**Cer 43:1;O2**

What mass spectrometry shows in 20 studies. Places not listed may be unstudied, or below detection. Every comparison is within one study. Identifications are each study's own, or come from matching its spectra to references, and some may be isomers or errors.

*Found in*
- blood plasma (Homo sapiens)  5 studies
- blood plasma (Rattus norvegicus)  2 studies
- duodenum (Canis lupus familiaris)  1 study
- ileum (Canis lupus familiaris)  1 study
- colon (Canis lupus familiaris)  1 study
- rectum (Canis lupus familiaris)  1 study
- MDA-MB-468 cells (Homo sapiens)  1 study
- liver (Homo sapiens)  1 study
- umbilical cord blood plasma (Homo sapiens)  1 study
- cord blood plasma (Homo sapiens)  1 study
- stool (Homo sapiens)  1 study
- blood serum (Homo sapiens)  1 study
- RCC4 cells (Homo sapiens)  1 study
- cecal contents (Mus musculus)  1 study
- lung airways (Mus musculus)  1 study
- blood serum (Mus musculus)  1 study
- blood serum (Mus musculus with Toxoplasma gondii)  1 study
- heart (Mus musculus)  1 study
- cerebral cortex (Mus musculus)  1 study
- feces (Mus musculus)  1 study
- bone marrow-derived macrophages (Mus musculus)  1 study
- blood serum (Rattus norvegicus)  1 study
- liver (Rattus norvegicus)  1 study

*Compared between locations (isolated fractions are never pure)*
- cord blood vs first trimester maternal plasma [Homo sapiens]: 1.9× lower (n=44)